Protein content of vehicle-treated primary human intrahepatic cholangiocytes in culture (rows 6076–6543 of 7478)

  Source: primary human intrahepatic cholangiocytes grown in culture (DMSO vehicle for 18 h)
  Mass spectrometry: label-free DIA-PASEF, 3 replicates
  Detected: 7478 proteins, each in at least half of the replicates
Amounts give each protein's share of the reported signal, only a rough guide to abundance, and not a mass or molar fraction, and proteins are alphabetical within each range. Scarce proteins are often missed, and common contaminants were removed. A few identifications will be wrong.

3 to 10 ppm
  ABCA8
  ABL2
  ACAD10
  ACP6
  ACTR8
  ACVR2A
  ADAM19
  ADCY6
  AFF4
  AFTPH
  AGAP3
  AGMAT
  AGO3
  AKT2
  AKTIP
  ALKBH1
  AMD1
  ANKIB1
  ANTKMT
  ARHGAP21
  ARHGAP23
  ARHGEF11
  ARHGEF26
  ARRB1
  AS3MT
  ASF1B
  ATF6
  ATP9B
  AURKB
  B3GALNT1
  B4GAT1
  BACE1
  BAP1
  BBS2
  BBX
  BEND3
  BHLHE40
  BMI1
  BMPR1A
  BMPR2
  BRD9
  BTG1
  C19orf47
  C1RL
  C2CD2L
  C2orf76
  CAAP1
  CALHM5
  CAMLG
  CASKIN2
  CASP10
  CASP9
  CBX6
  CCDC28A
  CCDC9B
  CCN4
  CD200
  CD300LF
  CDC20
  CDCA5
  CDK11A
  CDR2
  CEP131
  CEP192
  CERS5
  CETN3
  CFAP36
  CHD1L
  CHD9
  CHEK1
  CHML
  CHST3
  CIBAR1
  CIC
  CIR1
  CISD3
  CIZ1
  CKAP2L
  CLCN5
  CLMP
  CLN3
  CMTM6
  CNNM4
  CNOT11
  COQ10B
  COQ9
  CORO1A
  CORO2A
  CPEB4
  CRADD
  CRTC3
  CSGALNACT2
  CTCF
  CTSO
  CXXC1
  CYHR1
  CYTH1
  CYTH3
  DAAM1
  DAXX
  DDX28
  DDX59
  DENND1A
  DENND4A
  DENND5A
  DENND6A
  DGKH
  DGKZ
  DHRSX
  DLG5
  DNAAF9
  DNAJC15
  DNAJC30
  DPY19L4
  DSCC1
  DUS1L
  DUS2
  DYNC2I2
  EDEM1
  EDRF1
  EFNB1
  ENTPD5
  ENTPD7
  EPM2A
  EVI2B
  EYA3
  F8A1
  FAM107B
  FAM111A
  FAM133B
  FAM174A
  FAM234A
  FAM3A
  FAM83G
  FBH1
  FBLN2
  FBXO38
  FBXO4
  FCHSD2
  FLVCR1
  FN3K
  FOXO1
  FOXP4
  FSD1
  FURIN
  GABARAP
  GALT
  GEMIN7
  GID4
  GIGYF1
  GINS1
  GMDS
  GMEB2
  GORAB
  GPATCH11
  GPR180
  GPRC5B
  GPS2
  GRB10
  GSTCD
  GTF3C2
  GTF3C6
  GTPBP6
  GUF1
  HAUS8
  HCFC2
  HDAC8
  HELLS
  HEMK2
  HIRIP3
  HMG20A
  HOMER1
  HOXB6
  HSP90AA4P
  IBTK
  IDUA
  IFI44
  IFT140
  IFT22
  IFT56
  IFT57
  IFT80
  IFT88
  IGF1R
  IGFBP5
  ILRUN
  INCENP
  INTS12
  IRS2
  KANK1
  KATNA1
  KDM4A
  KLHDC4
  KLHL11
  KLHL12
  KLHL5
  KRIT1
  KYAT1
  L2HGDH
  LENG8
  LENG9
  LHFPL2
  LHPP
  LIAT1
  LIX1L
  LPCAT2
  LPIN1
  LRIF1
  LRRC1
  LYST
  MACROD1
  MAP3K11
  MAP3K3
  MAPK11
  MAPK6
  MAPK7
  MARVELD1
  MAST3
  MBD3
  MBNL2
  MCOLN1
  MED11
  MED28
  MEF2A
  MEN1
  MFSD8
  MGAT5
  MICOS10
  MICU1
  MID1
  MIEF1
  MINDY4
  MMS22L
  MON1A
  MPV17L2
  MSRA
  MTERF4
  MTHFR
  MTMR3
  MTNAP1
  MTO1
  MTSS1
  MYO19
  N4BP1
  NACC2
  NANP
  NATD1
  NCAPD3
  NCBP2AS2
  NCOA3
  NDOR1
  NDST1
  NDUFA3
  NEFM
  NFIA
  NHSL1
  NKTR
  NME4
  NOL12
  NOMO1
  NR2C2AP
  NR2F1
  NR2F6
  NRDE2
  NSRP1
  NUDT18
  NUSAP1
  ODC1
  OMA1
  OPHN1
  ORMDL3
  OXSM
  PAG1
  PANK3
  PARVB
  PAXIP1
  PCF11
  PCMTD1
  PDE4D
  PDE8A
  PDLIM3
  PDXP
  PEAR1
  PEX7
  PGAP6
  PGS1
  PHACTR4
  PHF2
  PHIP
  PHLPP1
  PIGB
  PLXNA3
  PMAIP1
  PMS1
  PNISR
  POLR1H
  POMGNT2
  PPHLN1
  PPP1R11
  PPP1R13L
  PPP1R37
  PPTC7
  PRAG1
  PRKD3
  PRKG1
  PRMT7
  PRR11
  PRSS23
  PRTFDC1
  PRXL2C
  PSD3
  PSMG4
  PSRC1
  QNG1
  R3HDM1
  RAB20
  RABL2A/RABL2B
  RAD18
  RAD51C
  RAPGEF1
  RASGRF2
  RBBP5
  RBSN
  RCAN2
  RDH13
  RGL2
  RGS20
  RHBDD2
  RIN2
  RLIM
  RNASEH1
  RNF141
  RNF146
  RNF167
  ROR2
  RPS19BP1
  RPS6KA1
  RSRC2
  RWDD2B
  RXYLT1
  SAMD1
  SAT2
  SC5D
  SCAPER
  SDF2
  SDHAF4
  SDR39U1
  SECISBP2
  SEMA3A
  SEMA3C
  SEPTIN5
  SETD1A
  SETX
  SFSWAP
  SH3BP5L
  SHKBP1
  SIMC1
  SIN3B
  SKA1
  SLC16A4
  SLC25A19
  SLC25A25
  SLC27A1
  SLIT2
  SLU7
  SMAD5
  SMG7
  SMPDL3A
  SNX16
  SNX30
  SP3
  SPDL1
  SPEN
  SPRED1
  SRD5A3
  ST3GAL2
  ST3GAL4
  STARD8
  STK11
  STYX
  SVIP
  SYF2
  SYNE2
  SYNPO2
  TACO1
  TAF4
  TAF5
  TAF8
  TANC2
  TAPT1
  TDG
  TDRD3
  TECPR1
  TEFM
  TERF2
  TFE3
  TFPT
  TGFB1
  TGS1
  THEM4
  THEMIS2
  THNSL1
  THOC7
  TIMP3
  TLE1
  TMCO3
  TMEM120B
  TMEM132A
  TMEM14C
  TMEM168
  TMEM177
  TMEM184B
  TMEM38B
  TMEM50A
  TMEM62
  TMEM98
  TOP3A
  TOP3B
  TRAF3
  TRAF6
  TRAF7
  TRIM65
  TRMT13
  TSC22D3
  TSPAN9
  TSR2
  TUBGCP5
  TUBGCP6
  TWSG1
  TXNL4B
  TYSND1
  TYW1
  ULK3
  UPRT
  UQCC3
  UQCC6
  USP33
  VAMP4
  VARS2
  VMA12
  VPS13B
  VPS54
  VSIR
  WDCP
  WDR19
  WDR20
  WDR35
  WDR73
  WDR91
  WIPF1
  WRAP73
  WWP2
  ZBTB1
  ZC3H12C
  ZCCHC17
  ZDHHC20
  ZFP36
  ZFP36L2
  ZFYVE19
  ZHX3
  ZNF148
  ZNF281
  ZNF318
  ZNF512
  ZNF609
  ZNF787
  ZNHIT3
  ZYG11B